# At1g56290, CwfJ-like family protein, Arabidopsis thaliana

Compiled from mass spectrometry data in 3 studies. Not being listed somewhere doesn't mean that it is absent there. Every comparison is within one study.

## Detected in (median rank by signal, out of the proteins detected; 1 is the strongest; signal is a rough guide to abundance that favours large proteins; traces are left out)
embryo; no. 880 of 1900 (1 study)
whole plant; no. 7200 of 10000 (1 study)

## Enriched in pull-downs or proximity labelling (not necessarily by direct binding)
ACINUS-TurboID vs TurboID-YFP control [streptavidin pull-downs from 10-day-old Arabidopsis thaliana seedlings]: quantified only in ACINUS-TurboID (n=3)
ACINUSΔRSB-TurboID vs TurboID-YFP control [streptavidin pull-downs from 10-day-old Arabidopsis thaliana seedlings]: quantified only in ACINUS ΔRSB-TurboID (n=3)
SR45-TurboID vs TurboID-YFP control [streptavidin pull-downs from 10-day-old Arabidopsis thaliana seedlings]: quantified only in SR45-TurboID (n=3)